## GLCNAC1PUT1, UDP-N-acetylglucosamine diphosphorylase 1, Arabidopsis thaliana

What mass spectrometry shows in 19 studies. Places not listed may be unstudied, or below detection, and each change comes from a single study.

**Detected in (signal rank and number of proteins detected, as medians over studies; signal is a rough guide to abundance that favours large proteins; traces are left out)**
- root  rank 1600 of 6600 (5 studies, 1200 to 2800)
- cell suspension culture  rank 1700 of 4800 (1 study)
- seedling  rank 1900 of 5700 (6 studies, 1200 to 2500)
- seed  rank 2300 of 7800 (1 study)
- cultured cells  rank 1600 of 3500 (1 study)
- shoot  rank 2600 of 4400 (3 studies, 2500 to 3300)
- leaf epidermis  rank 2500 of 3700 (1 study)
- whole plant  rank 3800 of 7700 (2 studies, 1400 to 6100)

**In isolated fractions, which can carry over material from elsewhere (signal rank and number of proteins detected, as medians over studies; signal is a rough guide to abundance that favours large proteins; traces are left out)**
- hypocotyl, cytosol  rank 510 of 2900 (1 study)
- cell suspension culture, soluble fraction  rank 1500 of 6000 (1 study)

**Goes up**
- pNHP1 line vs wild type — leaves of 28-day-old Arabidopsis thaliana plants — 1.8x (n=3)
- pNHP2 line vs wild type — leaves of 28-day-old Arabidopsis thaliana plants — 1.9x (n=3)

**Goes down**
- 24 h white light vs 0 h (etiolated) — whole seedlings of Arabidopsis thaliana Col-0 grown 3 days in the dark — 1.6x (n=3)
- 48 h white light vs 0 h (etiolated) — whole seedlings of Arabidopsis thaliana Col-0 grown 3 days in the dark — 1.9x (n=3)
- 72 h white light vs 0 h (etiolated) — whole seedlings of Arabidopsis thaliana Col-0 grown 3 days in the dark — 2.7x (n=3)
- 96 h white light vs 0 h (etiolated) — whole seedlings of Arabidopsis thaliana Col-0 grown 3 days in the dark — 3.3x (n=3)